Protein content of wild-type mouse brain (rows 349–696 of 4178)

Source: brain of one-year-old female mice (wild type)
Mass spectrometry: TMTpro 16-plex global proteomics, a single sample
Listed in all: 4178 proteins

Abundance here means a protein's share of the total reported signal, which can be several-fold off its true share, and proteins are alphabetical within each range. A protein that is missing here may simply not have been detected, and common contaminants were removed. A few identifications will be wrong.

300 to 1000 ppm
Aars1
Acaa2
Acadl
Acadvl
Acsl1
Actr1a
Actr2
Adam22
Add2
Adh5
Afg3l2
Ahsa1
Aifm1
Ak1
Akr1b1
Aldh1a1
Aldh4a1
Aldh6a1
Aldh7a1
Ank1
Anp32a
Anxa5
Anxa7
Ap3d1
Apoe
Arf2
Arpc1a
Arpc3
Arpc4
Asrgl1
Atad3a
Atic
Atp2b4
Atp5f1e
Atp5if1
Atp5pf
Atp6v1d
Atp6v1f
Atp6v1g2
Atp8a1
Auh
Cacna2d1
Camk2d
Cap2
Capn2
Capza2
Capzb
Cbr1
Cbx3
Cdc42
Chchd3
Cisd1
Ckap5
Ckmt2
Cndp2
Copa
Coro1c
Cotl1
Cox5a
Cox6b1
Cox6c
Cplx1
Cplx2
Cpne6
Crym
Cse1l
Csrp1
Ctbp1
Ctnnb1
Ctsd
Cyc1
Dars1
Dclk1
Ddah1
Ddb1
Ddt
Ddx1
Ddx39b
Ddx3x
Ddx5
Dgkb
Diras2
Dmd
Dnaja2
Dnajc6
Dnm3
Dpp10
Dpysl3
Dpysl5
Dync1li1
Dynll2
Echs1
Eef1g
Ehd1
Eif3a
Eif4b
Eif4g1
Etfb
Etfdh
Fabp5
Farsb
Flnb
Flot2
Gk
Glod4
Gnas
Gpd1l
Gria2
Gstm2
Gstm5
H2ax
H2bc26
H3c1
H4c1
Hnrnpa3
Hnrnpab
Hnrnpc
Hnrnpl
Hnrnpm
Hnrnpul2
Homer1
Hpcal4
Hprt1
Hspg2
Hyou1
Idh1
Idh3g
Iqgap1
Kif5c
Lamb2
Lamc1
Lasp1
Lmnb1
Lonp1
Lrp1
Lta4h
Maob
Map4
Mapk1
Mapre2
Mapre3
Me1
Mtarc2
Mtco2
Mthfd1
Myef2
Myl6
Naca
Napa
Nars1
Ncald
Ncam2
Ndrg2
Ndufa12
Ndufa13
Ndufa4
Ndufa5
Ndufa6
Ndufa7
Ndufa8
Ndufab1
Ndufb5
Ndufs2
Ndufs4
Ndufs6
Ndufv2
Nipsnap2
Npm1
Nptn
Nrcam
Nrgn
Ola1
Otub1
Oxr1
Pabpc1
Pafah1b1
Paics
Pals2
Pcbp1
Pcca
Pcmt1
Pdcd6ip
Pdia4
Pdia6
Pdxk
Pfkl
Pgd
Pgm2l1
Pgrmc1
Phb1
Phf24
Phgdh
Phyhip
Pip4k2b
Por
Ppa1
Ppib
Ppid
Ppme1
Ppp1cb
Ppp1r1b
Ppp1r7
Ppp3r1
Ppp5c
Prdx3
Prep
Prkaca
Prkar2a
Prkar2b
Prnp
Prxl2a
Psd3
Psip1
Psma1
Psma3
Psma7
Psmc2
Psmc3
Psmd1
Psmd11
Psmd2
Ptpa
Qdpr
Rab11b
Rab14
Rab2a
Rab35
Rab3c
Rab5a
Rab6a
Rac1
Rack1
Ran
Rap1b
Rap2b
Rbmx
Rdx
Rhob
Rnh1
Rplp0
Rpn1
Rps2
Rps3
Rps4x
Rufy3
Ryr2
Sars1
Scrn1
Septin8
Septin9
Serbp1
Serpinb1a
Serpinb6
Sfpq
Sfxn3
Sfxn5
Skp1
Slc17a7
Slc25a11
Slc25a22
Slc8a2
Sncg
Snd1
Spta1
Srcin1
Ssb
Stx1a
Syncrip
Taldo1
Tardbp
Tmod2
Tom1l2
Tpm3
Tpp2
Tpt1
Tspan2
Ube2n
Ube2v1
Ugp2
Uqcrb
Vapb
Vat1l
Wars1
Wdr7
Yars1

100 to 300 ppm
Aco1
Acot13
Acsf2
Add3
Adk
Ak3
Atp5f1d
Atp5me
Bcan
C1qbp
Cfl2
Clic4
Clta
Cltb
Copg1
Cops4
Csnk2a1
Ctnna1
Cttn
Dlg4
Dpp3
Dpysl4
Eea1
Eps15l1
Fbn1
Fkbp4
Fus
G6pdx
Gars1
Gnaz
Gphn
H2ac20
Hibch
Hmgb1
Hnrnph1
Iars2
Ighm
Ivd
Kctd12
Map2k1
Myl12b
Myo1d
Myo6
Ndufa2
Ndufs8
Oat
Pccb
Pclo
Pde2a
Psma6
Psmc4
Psmd13
Rab1b
Rida
Samm50
Sec31a
Septin4
Sv2b
Syngap1
Syngr3
Thop1
Vgf
Vwa8